== Pro-His ==

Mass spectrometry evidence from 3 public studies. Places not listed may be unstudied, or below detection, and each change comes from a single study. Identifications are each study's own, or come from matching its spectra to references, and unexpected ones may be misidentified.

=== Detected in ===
cultured cells (Eggerthella lenta)  1 study
cultured cells (Fusobacterium nucleatum)  1 study
cecal contents (Mus musculus)  1 study
cecal contents (Mus musculus with Eggerthella lenta)  1 study
large intestine contents (Mus musculus)  1 study
large intestine contents (Mus musculus with Eggerthella lenta)  1 study
small intestine contents (Mus musculus)  1 study
small intestine contents (Mus musculus with Eggerthella lenta)  1 study

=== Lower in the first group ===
anaerobic liquid cultures of Fusobacterium nucleatum (cells and medium) | 48 h vs 6 h of growth in CHG medium | 1.6-fold (n=3)
anaerobic liquid cultures of Fusobacterium nucleatum (cells and medium) | 48 h vs 6 h of growth in Mega medium | 2.7-fold (n=3)
human feces | colorectal cancer vs healthy controls | 1.7-fold (n=30)